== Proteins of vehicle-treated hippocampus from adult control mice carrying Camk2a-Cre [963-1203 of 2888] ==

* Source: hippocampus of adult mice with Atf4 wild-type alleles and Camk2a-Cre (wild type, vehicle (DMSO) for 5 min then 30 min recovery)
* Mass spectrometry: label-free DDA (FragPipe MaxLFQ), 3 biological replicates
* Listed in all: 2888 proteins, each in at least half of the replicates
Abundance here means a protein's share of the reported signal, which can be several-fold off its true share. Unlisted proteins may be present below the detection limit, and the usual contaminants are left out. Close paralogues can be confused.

Gene	Protein id	Protein	Abundance (%)
Gnas	P63094	Guanine nucleotide-binding protein G(s) subunit alpha isoforms short	0.013
Tmod1	P49813	Tropomodulin-1	0.013
Sec14l2	Q99J08	SEC14-like protein 2	0.013
Coq9	Q8K1Z0	Ubiquinone biosynthesis protein COQ9, mitochondrial	0.013
Pip5k1c	O70161	Phosphatidylinositol 4-phosphate 5-kinase type-1 gamma	0.013
Hacd3	Q8K2C9	Very-long-chain (3R)-3-hydroxyacyl-CoA dehydratase 3	0.013
Gfus	P23591	GDP-L-fucose synthase	0.013
Dtd1	Q9DD18	D-aminoacyl-tRNA deacylase 1	0.013
Rps4x	P62702	Small ribosomal subunit protein eS4	0.013
Dusp3	Q9D7X3	Dual specificity protein phosphatase 3	0.013
Ttn	A2ASS6	Titin	0.013
Psmd2	Q8VDM4	26S proteasome non-ATPase regulatory subunit 2	0.013
Pgd	Q9DCD0	6-phosphogluconate dehydrogenase, decarboxylating	0.013
Rps3	P62908	Small ribosomal subunit protein uS3	0.013
Nutf2	P61971	Nuclear transport factor 2	0.013
Cox5b	P19536	Cytochrome c oxidase subunit 5B, mitochondrial	0.013
Lrrc57	Q9D1G5	Leucine-rich repeat-containing protein 57	0.013
Rpl4	Q9D8E6	Large ribosomal subunit protein uL4	0.013
Fth1	P09528	Ferritin heavy chain	0.013
Adam11	Q9R1V4	Disintegrin and metalloproteinase domain-containing protein 11	0.013
Erp29	P57759	Endoplasmic reticulum resident protein 29	0.013
Psmd11	Q8BG32	26S proteasome non-ATPase regulatory subunit 11	0.013
Twf1	Q91YR1	Twinfilin-1	0.013
Myl6	Q60605	Myosin light polypeptide 6	0.013
Samm50	Q8BGH2	Sorting and assembly machinery component 50 homolog	0.013
Myo18a	Q9JMH9	Unconventional myosin-XVIIIa	0.013
Psmc3	O88685	26S proteasome regulatory subunit 6A	0.013
Ctnna1	P26231	Catenin alpha-1	0.013
Epha4	Q03137	Ephrin type-A receptor 4	0.013
Atp2b4	Q6Q477	Plasma membrane calcium-transporting ATPase 4	0.013
Rab18	P35293	Ras-related protein Rab-18	0.013
Ddx3x	Q62167	ATP-dependent RNA helicase DDX3X	0.013
Cyb5r1	Q9DB73	NADH-cytochrome b5 reductase 1	0.013
Ctsb	P10605	Cathepsin B	0.013
Ak5	Q920P5	Adenylate kinase isoenzyme 5	0.012
Flot1	O08917	Flotillin-1	0.012
Ppm1a	P49443	Protein phosphatase 1A	0.012
App	P12023	Amyloid-beta precursor protein	0.012
Ehd1	Q9WVK4	EH domain-containing protein 1	0.012
Usp14	Q9JMA1	Ubiquitin carboxyl-terminal hydrolase 14	0.012
Lingo1	Q9D1T0	Leucine-rich repeat and immunoglobulin-like domain-containing nogo receptor-interacting protein 1	0.012
Grm2	Q14BI2	Metabotropic glutamate receptor 2	0.012
Tsn	Q62348	Translin	0.012
Acad9	Q8JZN5	Complex I assembly factor ACAD9, mitochondrial	0.012
Cdc37	Q61081	Hsp90 co-chaperone Cdc37	0.012
Rp1	P56716	Oxygen-regulated protein 1	0.012
Sgip1	Q8VD37	SH3-containing GRB2-like protein 3-interacting protein 1	0.012
Snd1	Q78PY7	Staphylococcal nuclease domain-containing protein 1	0.012
Cyth2	P63034	Cytohesin-2	0.012
Crk	Q64010	Adapter molecule crk	0.012
Lypla2	Q9WTL7	Acyl-protein thioesterase 2	0.012
Rmdn3	Q3UJU9	Regulator of microtubule dynamics protein 3	0.012
Ociad2	Q9D8W7	OCIA domain-containing protein 2	0.012
Ntm	Q99PJ0	Neurotrimin	0.012
Hyou1	Q9JKR6	Hypoxia up-regulated protein 1	0.012
H1-4	P43274	Histone H1.4	0.012
Sptb	P15508	Spectrin beta chain, erythrocytic	0.012
Anks1b	Q8BIZ1	Ankyrin repeat and sterile alpha motif domain-containing protein 1B	0.012
Arf4	P61750	ADP-ribosylation factor 4	0.012
Mapk10	Q61831	Mitogen-activated protein kinase 10	0.012
Pdk3	Q922H2	[Pyruvate dehydrogenase (acetyl-transferring)] kinase isozyme 3, mitochondrial	0.012
Fam162a	Q9D6U8	Protein FAM162A	0.012
Kif2a	P28740	Kinesin-like protein KIF2A	0.012
Praf2	Q9JIG8	PRA1 family protein 2	0.012
Ctnnd2	O35927	Catenin delta-2	0.012
Ipo7	Q9EPL8	Importin-7	0.012
Nt5c	Q9JM14	5'(3')-deoxyribonucleotidase, cytosolic type	0.012
Slc2a1	P17809	Solute carrier family 2, facilitated glucose transporter member 1	0.012
Ncam2	O35136	Neural cell adhesion molecule 2	0.012
Cnih2	O35089	Protein cornichon homolog 2	0.012
Meak7	Q8K0P3	MTOR-associated protein MEAK7	0.012
Prep	Q9QUR6	Prolyl endopeptidase	0.012
Plpbp	Q9Z2Y8	Pyridoxal phosphate homeostasis protein	0.012
Ap3d1	O54774	AP-3 complex subunit delta-1	0.012
Sumo2	P61957	Small ubiquitin-related modifier 2	0.012
Rps16	P14131	Small ribosomal subunit protein uS9	0.012
Macrod1	Q922B1	ADP-ribose glycohydrolase MACROD1	0.012
Rpl10a	P53026	Large ribosomal subunit protein uL1	0.012
Picalm	Q7M6Y3	Phosphatidylinositol-binding clathrin assembly protein	0.012
Ptpn11	P35235	Tyrosine-protein phosphatase non-receptor type 11	0.012
Scrn3	Q3TMH2	Secernin-3	0.012
Arfgap1	Q9EPJ9	ADP-ribosylation factor GTPase-activating protein 1	0.012
Pik3r2	O08908	Phosphatidylinositol 3-kinase regulatory subunit beta	0.012
Cpt1c	Q8BGD5	Palmitoyl thioesterase CPT1C	0.012
Endod1	Q8C522	Endonuclease domain-containing 1 protein	0.012
Naca	P70670	Nascent polypeptide-associated complex subunit alpha, muscle-specific form	0.012
Ccz1	Q8C1Y8	Vacuolar fusion protein CCZ1 homolog	0.012
Snap47	Q8R570	Synaptosomal-associated protein 47	0.012
Farsb	Q9WUA2	Phenylalanine--tRNA ligase beta subunit	0.012
Nudc	O35685	Nuclear migration protein nudC	0.012
Tpp1	O89023	Tripeptidyl-peptidase 1	0.012
Caskin1	Q6P9K8	Caskin-1	0.012
Grpel1	Q99LP6	GrpE protein homolog 1, mitochondrial	0.012
Camk1d	Q8BW96	Calcium/calmodulin-dependent protein kinase type 1D	0.011
Lrp1	Q91ZX7	Prolow-density lipoprotein receptor-related protein 1	0.011
Psmb7	P70195	Proteasome subunit beta type-7	0.011
Grm5	Q3UVX5	Metabotropic glutamate receptor 5	0.011
Klc1	O88447	Kinesin light chain 1	0.011
Ncl	P09405	Nucleolin	0.011
Slc7a5	Q9Z127	Large neutral amino acids transporter small subunit 1	0.011
Rps9	Q6ZWN5	Small ribosomal subunit protein uS4	0.011
Abhd6	Q8R2Y0	Monoacylglycerol lipase ABHD6	0.011
Rps3a	P97351	Small ribosomal subunit protein eS1	0.011
Gsk3a	Q2NL51	Glycogen synthase kinase-3 alpha	0.011
Acyp1	P56376	Acylphosphatase-1	0.011
Abcd3	P55096	ATP-binding cassette sub-family D member 3	0.011
Vdac3	Q60931	Non-selective voltage-gated ion channel VDAC3	0.011
Nectin1	Q9JKF6	Nectin-1	0.011
Rplp0	P14869	Large ribosomal subunit protein uL10	0.011
Nfu1	Q9QZ23	NFU1 iron-sulfur cluster scaffold homolog, mitochondrial	0.011
Madd	Q80U28	MAP kinase-activating death domain protein	0.011
Epn1	Q80VP1	Epsin-1	0.011
Coro1b	Q9WUM3	Coronin-1B	0.011
Maob	Q8BW75	Amine oxidase [flavin-containing] B	0.011
Kif21a	Q9QXL2	Kinesin-like protein KIF21A	0.011
Acot1	O55137	Acyl-coenzyme A thioesterase 1	0.011
Lrpap1	P55302	Alpha-2-macroglobulin receptor-associated protein	0.011
Psmc5	P62196	26S proteasome regulatory subunit 8	0.011
Hp1bp3	Q3TEA8	Heterochromatin protein 1-binding protein 3	0.011
Cab39	Q06138	Calcium-binding protein 39	0.011
Cd9	P40240	CD9 antigen	0.011
Akr7a2	Q8CG76	Aflatoxin B1 aldehyde reductase member 2	0.011
Atp6ap2	Q9CYN9	Renin receptor	0.011
Slc44a1	Q6X893	Choline transporter-like protein 1	0.011
Slc25a23	Q6GQS1	Mitochondrial adenyl nucleotide antiporter SLC25A23	0.011
Ppfia3	P60469	Liprin-alpha-3	0.011
Psmc1	P62192	26S proteasome regulatory subunit 4	0.011
Mpp2	Q9WV34	MAGUK p55 subfamily member 2	0.011
Enoph1	Q8BGB7	Enolase-phosphatase E1	0.011
Scn2a	B1AWN6	Sodium channel protein type 2 subunit alpha	0.011
Fus	P56959	RNA-binding protein FUS	0.011
C2cd2l	Q80X80	Phospholipid transfer protein C2CD2L	0.011
Arfip2	Q8K221	Arfaptin-2	0.011
Nras	P08556	GTPase NRas	0.011
Mthfd1	Q922D8	C-1-tetrahydrofolate synthase, cytoplasmic	0.011
Fbxl16	A2RT62	F-box/LRR-repeat protein 16	0.011
Ap1m1	P35585	AP-1 complex subunit mu-1	0.011
Stxbp5l	Q5DQR4	Syntaxin-binding protein 5-like	0.011
Negr1	Q80Z24	Neuronal growth regulator 1	0.011
Oat	P29758	Ornithine aminotransferase, mitochondrial	0.011
Pacsin2	Q9WVE8	Protein kinase C and casein kinase substrate in neurons protein 2	0.011
Gps1	Q99LD4	COP9 signalosome complex subunit 1	0.011
Rack1	P68040	Small ribosomal subunit protein RACK1	0.011
Cstb	Q62426	Cystatin-B	0.011
Gucy1b1	O54865	Guanylate cyclase soluble subunit beta-1	0.011
Syncrip	Q7TMK9	Heterogeneous nuclear ribonucleoprotein Q	0.011
Ndufb6	Q3UIU2	NADH dehydrogenase [ubiquinone] 1 beta subcomplex subunit 6	0.011
Tyro3	P55144	Tyrosine-protein kinase receptor TYRO3	0.011
Dlg1	Q811D0	Disks large homolog 1	0.011
Lmnb1	P14733	Lamin-B1	0.011
Acy1	Q99JW2	Aminoacylase-1	0.011
Sacs	Q9JLC8	Sacsin	0.011
Aldh1b1	Q9CZS1	Aldehyde dehydrogenase X, mitochondrial	0.011
Rcn2	Q8BP92	Reticulocalbin-2	0.011
Aldh3a2	P47740	Aldehyde dehydrogenase family 3 member A2	0.011
Eif3a	P23116	Eukaryotic translation initiation factor 3 subunit A	0.011
Ap1g1	P22892	AP-1 complex subunit gamma-1	0.011
Fech	P22315	Ferrochelatase, mitochondrial	0.011
Ppa2	Q91VM9	Inorganic pyrophosphatase 2, mitochondrial	0.011
Hadh	Q61425	Hydroxyacyl-coenzyme A dehydrogenase, mitochondrial	0.011
Rbbp4	Q60972	Histone-binding protein RBBP4	0.011
Micos13	Q8R404	MICOS complex subunit MIC13	0.011
Celf2	Q9Z0H4	CUGBP Elav-like family member 2	0.011
Grk2	Q99MK8	Beta-adrenergic receptor kinase 1	0.011
Scamp3	O35609	Secretory carrier-associated membrane protein 3	0.011
Stxbp5	Q8K400	Syntaxin-binding protein 5	0.011
Nebl	Q9DC07	LIM zinc-binding domain-containing Nebulette	0.011
Uchl3	Q9JKB1	Ubiquitin carboxyl-terminal hydrolase isozyme L3	0.011
Vgf	Q0VGU4	Neurosecretory protein VGF	0.011
Rps7	P62082	Small ribosomal subunit protein eS7	0.01
Eif2s1	Q6ZWX6	Eukaryotic translation initiation factor 2 subunit 1	0.01
Aco1	P28271	Cytoplasmic aconitate hydratase	0.01
Rab11fip1	Q9D620	Rab11 family-interacting protein 1	0.01
Rpl23	P62830	Large ribosomal subunit protein uL14	0.01
Pip4k2c	Q91XU3	Phosphatidylinositol 5-phosphate 4-kinase type-2 gamma	0.01
Nadk2	Q8C5H8	NAD kinase 2, mitochondrial	0.01
Src	P05480	Proto-oncogene tyrosine-protein kinase Src	0.01
Rps18	P62270	Small ribosomal subunit protein uS13	0.01
Snx1	Q9WV80	Sorting nexin-1	0.01
Afg3l2	Q8JZQ2	Mitochondrial inner membrane m-AAA protease component AFG3L2	0.01
Scai	Q8C8N2	Protein SCAI	0.01
Prrt1	O35449	Proline-rich transmembrane protein 1	0.01
Luzp1	Q8R4U7	Leucine zipper protein 1	0.01
Rpl12	P35979	Large ribosomal subunit protein uL11	0.01
Nefh	P19246	Neurofilament heavy polypeptide	0.01
Ass1	P16460	Argininosuccinate synthase	0.01
Ddx1	Q91VR5	ATP-dependent RNA helicase DDX1	0.01
Kcna1	P16388	Potassium voltage-gated channel subfamily A member 1	0.01
Tmem30a	Q8VEK0	Cell cycle control protein 50A	0.01
Tppp3	Q9CRB6	Tubulin polymerization-promoting protein family member 3	0.01
Hmox2	O70252	Heme oxygenase 2	0.01
Rab21	P35282	Ras-related protein Rab-21	0.01
Acot9	Q9R0X4	Acyl-coenzyme A thioesterase 9, mitochondrial	0.01
Wbp2	P97765	WW domain-binding protein 2	0.01
Arhgap44	Q5SSM3	Rho GTPase-activating protein 44	0.01
Mpc2	Q9D023	Mitochondrial pyruvate carrier 2	0.01
Tpd52l2	Q9CYZ2	Tumor protein D54	0.01
H2ac4	C0HKE1	Histone H2A type 1-B	0.01
Uggt1	Q6P5E4	UDP-glucose:glycoprotein glucosyltransferase 1	0.01
Rhog	P84096	Rho-related GTP-binding protein RhoG	0.01
Rabep1	O35551	Rab GTPase-binding effector protein 1	0.01
Pi4ka	E9Q3L2	Phosphatidylinositol 4-kinase alpha	0.01
Acp1	Q9D358	Low molecular weight phosphotyrosine protein phosphatase	0.01
Epm2aip1	Q8VEH5	EPM2A-interacting protein 1	0.01
Abhd12	Q99LR1	Lysophosphatidylserine lipase ABHD12	0.01
Fam13c	Q9DBR2	Protein FAM13C	0.01
Glrx3	Q9CQM9	Glutaredoxin-3	0.01
Cops8	Q8VBV7	COP9 signalosome complex subunit 8	0.01
Tsfm	Q9CZR8	Elongation factor Ts, mitochondrial	0.01
Cdh11	P55288	Cadherin-11	0.01
Cse1l	Q9ERK4	Exportin-2	0.01
Rps14	P62264	Small ribosomal subunit protein uS11	0.01
Cacnb4	Q8R0S4	Voltage-dependent L-type calcium channel subunit beta-4	0.01
Cacybp	Q9CXW3	Calcyclin-binding protein	0.01
Acaca	Q5SWU9	Acetyl-CoA carboxylase 1	0.01
Tbc1d24	Q3UUG6	TBC1 domain family member 24	0.0099
Nampt	Q99KQ4	Nicotinamide phosphoribosyltransferase	0.0099
Agfg1	Q8K2K6	Arf-GAP domain and FG repeat-containing protein 1	0.0099
Aifm1	Q9Z0X1	Apoptosis-inducing factor 1, mitochondrial	0.0099
Cops7a	Q9CZ04	COP9 signalosome complex subunit 7a	0.0099
Ap3m2	Q8R2R9	AP-3 complex subunit mu-2	0.0099
Sh3glb1	Q9JK48	Endophilin-B1	0.0098
Nedd8	P29595	Ubiquitin-like protein NEDD8	0.0098
Gss	P51855	Glutathione synthetase	0.0098
Fam210a	Q8BGY7	Protein FAM210A	0.0098
Hibadh	Q99L13	3-hydroxyisobutyrate dehydrogenase, mitochondrial	0.0098
Ryr2	E9Q401	Ryanodine receptor 2	0.0098
Ruvbl1	P60122	RuvB-like 1	0.0098
Relch	Q148V7	RAB11-binding protein RELCH	0.0098
Septin4	P28661	Septin-4	0.0097
Braf	P28028	Serine/threonine-protein kinase B-raf	0.0097
Thop1	Q8C1A5	Thimet oligopeptidase	0.0097
Vcl	Q64727	Vinculin	0.0097
Srgap3	Q812A2	SLIT-ROBO Rho GTPase-activating protein 3	0.0097
Rheb	Q921J2	GTP-binding protein Rheb	0.0097
Rpl15	Q9CZM2	Large ribosomal subunit protein eL15	0.0097
Adcy9	P51830	Adenylate cyclase type 9	0.0097
Prkar1a	Q9DBC7	cAMP-dependent protein kinase type I-alpha regulatory subunit	0.0097
Psmd13	Q9WVJ2	26S proteasome non-ATPase regulatory subunit 13	0.0097
Tmx2	Q9D710	Thioredoxin-related transmembrane protein 2	0.0097
Kbtbd11	Q8BNW9	Kelch repeat and BTB domain-containing protein 11	0.0097